== Cer 16:1;O2/26:0;O ==

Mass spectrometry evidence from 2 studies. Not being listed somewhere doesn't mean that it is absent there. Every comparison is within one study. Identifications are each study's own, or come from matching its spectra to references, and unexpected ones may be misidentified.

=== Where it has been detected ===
- ear skin (Mus musculus) [2 studies]

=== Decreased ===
- ear skin of mice at 8 weeks of age; Spade vs wild type at 8 weeks: 2.2x (n=4)
- ear skin of mice at 10 weeks of age; Spade vs wild type at 10 weeks: 5.5x (n=3)